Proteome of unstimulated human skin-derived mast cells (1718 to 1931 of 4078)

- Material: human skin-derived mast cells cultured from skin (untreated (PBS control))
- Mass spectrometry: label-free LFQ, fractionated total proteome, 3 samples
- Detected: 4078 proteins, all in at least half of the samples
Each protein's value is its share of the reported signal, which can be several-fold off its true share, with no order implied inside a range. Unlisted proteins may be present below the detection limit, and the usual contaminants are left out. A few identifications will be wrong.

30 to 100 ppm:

| gene name | protein id | name |
| --- | --- | --- |
| ABCF2 | Q9UG63 | ATP-binding cassette sub-family F member 2 |
| ABHD10 | Q9NUJ1 | Palmitoyl-protein thioesterase ABHD10, mitochondrial |
| ABI1 | Q8IZP0 | Abl interactor 1 |
| ACO1 | P21399 | Cytoplasmic aconitate hydratase |
| ACOT7 | O00154 | Cytosolic acyl coenzyme A thioester hydrolase |
| ACSL1 | P33121 | Long-chain-fatty-acid--CoA ligase 1 |
| ACTR1B | P42025 | Beta-centractin |
| ADD1 | P35611 | Alpha-adducin |
| ADPRH | P54922 | ADP-ribosylhydrolase ARH1 |
| AGK | Q53H12 | Acylglycerol kinase, mitochondrial |
| ANP32E | Q9BTT0 | Acidic leucine-rich nuclear phosphoprotein 32 family member E |
| AP3M1 | Q9Y2T2 | AP-3 complex subunit mu-1 |
| ARHGAP4 | P98171 | Rho GTPase-activating protein 4 |
| ARMCX3 | Q9UH62 | Armadillo repeat-containing X-linked protein 3 |
| ATG4B | Q9Y4P1 | Cysteine protease ATG4B |
| ATP1B3 | P54709 | Sodium/potassium-transporting ATPase subunit beta-3 |
| ATP2B4 | P23634 | Plasma membrane calcium-transporting ATPase 4 |
| ATP5MK | Q96IX5 | ATP synthase F(0) complex subunit k, mitochondrial |
| ATP6V0D1 | P61421 | V-type proton ATPase subunit d 1 |
| ATP6V1G1/ATP6V1G2 | O75348 | V-type proton ATPase subunit G 1 |
| BDH2 | Q9BUT1 | Dehydrogenase/reductase SDR family member 6 |
| BTF3L4 | Q96K17 | Transcription factor BTF3 homolog 4 |
| C1QBP | Q07021 | Complement component 1 Q subcomponent-binding protein, mitochondrial |
| CALCOCO2 | Q13137 | Calcium-binding and coiled-coil domain-containing protein 2 |
| CAMK1 | Q14012 | Calcium/calmodulin-dependent protein kinase type 1 |
| CAMK2G | Q13555 | Calcium/calmodulin-dependent protein kinase type II subunit gamma |
| CD22 | P20273 | B-cell receptor CD22 |
| CD58 | P19256 | Lymphocyte function-associated antigen 3 |
| CDK5 | Q00535 | Cyclin-dependent kinase 5 |
| CERT1 | Q9Y5P4 | Ceramide transfer protein |
| CHMP4A | E9PQI5 | Charged multivesicular body protein 4A |
| CISD2 | Q8N5K1 | CDGSH iron-sulfur domain-containing protein 2 |
| CLU | P10909 | Clusterin |
| CNPY2 | F8VXJ7 | Canopy FGF signaling regulator 2 |
| COG4 | Q9H9E3 | Conserved oligomeric Golgi complex subunit 4 |
| COG6 | Q9Y2V7 | Conserved oligomeric Golgi complex subunit 6 |
| COMMD1 | Q8N668 | COMM domain-containing protein 1 |
| COMMD10 | Q9Y6G5 | COMM domain-containing protein 10 |
| COMMD9 | Q9P000 | COMM domain-containing protein 9 |
| CPSF6 | Q16630 | Cleavage and polyadenylation specificity factor subunit 6 |
| CPT1A | P50416 | Carnitine O-palmitoyltransferase 1, liver isoform |
| CREB1 | P16220 | Cyclic AMP-responsive element-binding protein 1 |
| CSTF2T | Q9H0L4 | Cleavage stimulation factor subunit 2 tau variant |
| CTBP2 | P56545 | C-terminal-binding protein 2 |
| CUL4B | Q13620 | Cullin-4B |
| DBT | P11182 | Lipoamide acyltransferase component of branched-chain alpha-keto acid dehydrogenase complex, mitochondrial |
| DDRGK1 | Q96HY6 | DDRGK domain-containing protein 1 |
| DDX23 | Q9BUQ8 | Probable ATP-dependent RNA helicase DDX23 |
| DES | P17661 | Desmin |
| DOCK8 | Q8NF50 | Dedicator of cytokinesis protein 8 |
| DPM1 | O60762 | Dolichol-phosphate mannosyltransferase subunit 1 |
| DPYD | Q12882 | Dihydropyrimidine dehydrogenase [NADP(+)] |
| DSTN | P60981 | Destrin |
| EIF3M | Q7L2H7 | Eukaryotic translation initiation factor 3 subunit M |
| ELOC | Q15369 | Elongin-C |
| ENOPH1 | Q9UHY7 | Enolase-phosphatase E1 |
| EPS15L1 | Q9UBC2 | Epidermal growth factor receptor substrate 15-like 1 |
| ERLEC1 | Q96DZ1 | Endoplasmic reticulum lectin 1 |
| EXOSC2 | Q13868 | Exosome complex component RRP4 |
| FAM114A2 | Q9NRY5 | Protein FAM114A2 |
| FAU | P62861 | Ubiquitin-like FUBI-ribosomal protein eS30 fusion protein |
| FHOD1 | Q9Y613 | FH1/FH2 domain-containing protein 1 |
| FTL | P02792 | Ferritin light chain |
| FUBP3 | Q96I24 | Far upstream element-binding protein 3 |
| FUS | P35637 | RNA-binding protein FUS |
| GAK | O14976 | Cyclin-G-associated kinase |
| GATAD2A | Q86YP4 | Transcriptional repressor p66-alpha |
| GCLC | P48506 | Glutamate--cysteine ligase catalytic subunit |
| GDAP1 | Q8TB36 | Ganglioside-induced differentiation-associated protein 1 |
| GGA1 | Q9UJY5 | ADP-ribosylation factor-binding protein GGA1 |
| GNAI3 | P08754 | Guanine nucleotide-binding protein G(i) subunit alpha-3 |
| GNAQ | P50148 | Guanine nucleotide-binding protein G(q) subunit alpha |
| GOLGA5 | Q8TBA6 | Golgin subfamily A member 5 |
| GOSR1 | O95249 | Golgi SNAP receptor complex member 1 |
| GPS1 | Q13098 | COP9 signalosome complex subunit 1 |
| GSDMD | P57764 | Gasdermin-D |
| HIVEP1 | P15822 | Zinc finger protein 40 |
| HTATSF1 | O43719 | 17S U2 SnRNP complex component HTATSF1 |
| HTT | P42858 | Huntingtin |
| IDE | P14735 | Insulin-degrading enzyme |
| IMPDH2 | P12268 | Inosine-5'-monophosphate dehydrogenase 2 |
| IPO7 | O95373 | Importin-7 |
| ITGA4 | P13612 | Integrin alpha-4 |
| KDM1A | O60341 | Lysine-specific histone demethylase 1A |
| KDM3B | Q7LBC6 | Lysine-specific demethylase 3B |
| KPNA3 | O00505 | Importin subunit alpha-4 |
| KPNA4 | O00629 | Importin subunit alpha-3 |
| KRAS | P01116 | GTPase KRas |
| KYAT3 | Q6YP21 | Kynurenine--oxoglutarate transaminase 3 |
| LAMTOR1 | Q6IAA8 | Ragulator complex protein LAMTOR1 |
| LARP1 | Q6PKG0 | La-related protein 1 |
| LIMS1 | P48059 | LIM and senescent cell antigen-like-containing domain protein 1 |
| LMBRD2 | Q68DH5 | G-protein coupled receptor-associated protein LMBRD2 |
| LOC400499 | M0QZD8 | Vitellogenin domain-containing protein |
| LRBA | P50851 | Lipopolysaccharide-responsive and beige-like anchor protein |
| LSM8 | O95777 | U6 snRNA-associated Sm-like protein LSm8 |
| LSS | P48449 | Lanosterol synthase |
| LYPLA2 | O95372 | Acyl-protein thioesterase 2 |
| MPI | P34949 | Mannose-6-phosphate isomerase |
| MRPS22 | P82650 | Small ribosomal subunit protein mS22 |
| MRPS9 | P82933 | Small ribosomal subunit protein uS9m |
| MTA2 | O94776 | Metastasis-associated protein MTA2 |
| MYCBP | Q99417 | c-Myc-binding protein |
| MYO5B | Q9ULV0 | Unconventional myosin-Vb |
| NAA50 | Q9GZZ1 | N-alpha-acetyltransferase 50 |
| NAT1 | P18440 | Arylamine N-acetyltransferase 1 |
| NCOR2 | Q9Y618 | Nuclear receptor corepressor 2 |
| NDUFA12 | Q9UI09 | NADH dehydrogenase [ubiquinone] 1 alpha subcomplex subunit 12 |
| NDUFA6 | P56556 | NADH dehydrogenase [ubiquinone] 1 alpha subcomplex subunit 6 |
| NDUFB1 | O75438 | NADH dehydrogenase [ubiquinone] 1 beta subcomplex subunit 1 |
| NENF | Q9UMX5 | Neudesin |
| NIPBL | Q6KC79 | Nipped-B-like protein |
| NIT2 | Q9NQR4 | Omega-amidase NIT2 |
| NUP133 | Q8WUM0 | Nuclear pore complex protein Nup133 |
| NUP153 | P49790 | Nuclear pore complex protein Nup153 |
| NUP155 | O75694 | Nuclear pore complex protein Nup155 |
| NUP50 | Q9UKX7 | Nuclear pore complex protein Nup50 |
| NUP88 | Q99567 | Nuclear pore complex protein Nup88 |
| NUP98 | P52948 | Nuclear pore complex protein Nup98-Nup96 |
| OGFR | Q9NZT2 | Opioid growth factor receptor |
| OSGEP | Q9NPF4 | tRNA N6-adenosine threonylcarbamoyltransferase |
| PADI2 | Q9Y2J8 | Protein-arginine deiminase type-2 |
| PBXIP1 | Q96AQ6 | Pre-B-cell leukemia transcription factor-interacting protein 1 |
| PCBD2 | Q9H0N5 | Pterin-4-alpha-carbinolamine dehydratase 2 |
| PDPR | Q8NCN5 | Pyruvate dehydrogenase phosphatase regulatory subunit, mitochondrial |
| PDXK | O00764 | Pyridoxal kinase |
| PFDN6 | O15212 | Prefoldin subunit 6 |
| PGGT1B | P53609 | Geranylgeranyl transferase type-1 subunit beta |
| PHGDH | O43175 | D-3-phosphoglycerate dehydrogenase |
| PIKFYVE | Q9Y2I7 | 1-phosphatidylinositol 3-phosphate 5-kinase |
| PIN1 | Q13526 | Peptidyl-prolyl cis-trans isomerase NIMA-interacting 1 |
| PLD3 | Q8IV08 | 5'-3' exonuclease PLD3 |
| PLEKHO2 | Q8TD55 | Pleckstrin homology domain-containing family O member 2 |
| PLXND1 | Q9Y4D7 | Plexin-D1 |
| PMPCB | O75439 | Mitochondrial-processing peptidase subunit beta |
| PMVK | Q15126 | Phosphomevalonate kinase |
| PPIH | O43447 | Peptidyl-prolyl cis-trans isomerase H |
| PPIL4 | Q8WUA2 | Peptidyl-prolyl cis-trans isomerase-like 4 |
| PPP1R21 | Q6ZMI0 | Protein phosphatase 1 regulatory subunit 21 |
| PPP6C | O00743 | Serine/threonine-protein phosphatase 6 catalytic subunit |
| PRXL2A | Q9BRX8 | Peroxiredoxin-like 2A |
| PSMB5 | P28074 | Proteasome subunit beta type-5 |
| PSMD4 | P55036 | 26S proteasome non-ATPase regulatory subunit 4 |
| PSME3IP1 | Q9GZU8 | PSME3-interacting protein |
| PSMF1 | Q92530 | Proteasome inhibitor PI31 subunit |
| PSTPIP2 | Q9H939 | Proline-serine-threonine phosphatase-interacting protein 2 |
| PTPA | Q15257 | Serine/threonine-protein phosphatase 2A activator |
| PTPN23 | Q9H3S7 | Tyrosine-protein phosphatase non-receptor type 23 |
| RAB21 | Q9UL25 | Ras-related protein Rab-21 |
| RAB3D | O95716 | Ras-related protein Rab-3D |
| RAP2C | Q9Y3L5 | Ras-related protein Rap-2c |
| RBBP7 | Q16576 | Histone-binding protein RBBP7 |
| RBM8A | Q9Y5S9 | RNA-binding protein 8A |
| RCC1 | P18754 | Regulator of chromosome condensation |
| RNASET2 | O00584 | Ribonuclease T2 |
| RPA3 | P35244 | Replication protein A 14 kDa subunit |
| RPL27 | P61353 | Large ribosomal subunit protein eL27 |
| RTCA | O00442 | RNA 3'-terminal phosphate cyclase |
| RTN4 | Q9NQC3 | Reticulon-4 |
| SART1 | O43290 | U4/U6.U5 tri-snRNP-associated protein 1 |
| SCAF11 | Q99590 | Protein SCAF11 |
| SCARB2 | Q14108 | Lysosome membrane protein 2 |
| SCIN | Q9Y6U3 | Scinderin |
| SCYL1 | Q96KG9 | N-terminal kinase-like protein |
| SEC23IP | Q9Y6Y8 | SEC23-interacting protein |
| SEPHS1 | P49903 | Selenide, water dikinase 1 |
| SGTB | Q96EQ0 | Small glutamine-rich tetratricopeptide repeat-containing protein beta |
| SH3GL1 | Q99961 | Endophilin-A2 |
| SH3GLB2 | Q9NR46 | Endophilin-B2 |
| SIN3A | Q96ST3 | Paired amphipathic helix protein Sin3a |
| SKIC8 | Q9GZS3 | Superkiller complex protein 8 |
| SLC1A5 | Q15758 | Neutral amino acid transporter B(0) |
| SMCHD1 | A6NHR9 | Structural maintenance of chromosomes flexible hinge domain-containing protein 1 |
| SNRPB2 | P08579 | U2 small nuclear ribonucleoprotein B'' |
| SNRPE | P62304 | Small nuclear ribonucleoprotein E |
| SNRPG/SNRPGP15 | P62308 | Small nuclear ribonucleoprotein G |
| SPAG9 | O60271 | C-Jun-amino-terminal kinase-interacting protein 4 |
| SPECC1 | Q5M775 | Cytospin-B |
| SRP19 | P09132 | Signal recognition particle 19 kDa protein |
| SRPRB | Q9Y5M8 | Signal recognition particle receptor subunit beta |
| SRRM1 | Q8IYB3 | Serine/arginine repetitive matrix protein 1 |
| SRSF10 | O75494 | Serine/arginine-rich splicing factor 10 |
| STXBP6 | Q8NFX7 | Syntaxin-binding protein 6 |
| SUMO2 | P61956 | Small ubiquitin-related modifier 2 |
| SYNRG | Q9UMZ2 | Synergin gamma |
| TAP2 | Q03519 | Antigen peptide transporter 2 |
| TBC1D15 | Q8TC07 | TBC1 domain family member 15 |
| TCERG1 | O14776 | Transcription elongation regulator 1 |
| TERF2IP | Q9NYB0 | Telomeric repeat-binding factor 2-interacting protein 1 |
| TFAM | Q00059 | Transcription factor A, mitochondrial |
| THUMPD1 | Q9NXG2 | THUMP domain-containing protein 1 |
| TMED2 | Q15363 | Transmembrane emp24 domain-containing protein 2 |
| TMEM43 | Q9BTV4 | Transmembrane protein 43 |
| TNS1 | Q9HBL0 | Tensin-1 |
| TP53BP1 | Q12888 | TP53-binding protein 1 |
| TP53RK | Q96S44 | EKC/KEOPS complex subunit TP53RK |
| TPMT | P51580 | Thiopurine S-methyltransferase |
| TRAF2 | Q12933 | TNF receptor-associated factor 2 |
| TRIM21 | P19474 | E3 ubiquitin-protein ligase TRIM21 |
| TSTD1 | Q8NFU3 | Thiosulfate:glutathione sulfurtransferase |
| TXN2 | Q99757 | Thioredoxin, mitochondrial |
| TXNDC17 | Q9BRA2 | Thioredoxin domain-containing protein 17 |
| U2AF1 | Q01081 | Splicing factor U2AF 35 kDa subunit |
| UBAP2L | Q14157 | Ubiquitin-associated protein 2-like |
| UBXN7 | O94888 | UBX domain-containing protein 7 |
| USP48 | Q86UV5 | Ubiquitin carboxyl-terminal hydrolase 48 |
| UTRN | P46939 | Utrophin |
| VBP1 | P61758 | Prefoldin subunit 3 |
| VPS16 | Q9H269 | Vacuolar protein sorting-associated protein 16 homolog |
| WASHC2A | Q641Q2 | WASH complex subunit 2A |
| WDR48 | Q8TAF3 | WD repeat-containing protein 48 |
| WDR82 | Q6UXN9 | WD repeat-containing protein 82 |
| XPO7 | Q9UIA9 | Exportin-7 |
| ZMYND8 | Q9ULU4 | MYND-type zinc finger-containing chromatin reader ZMYND8 |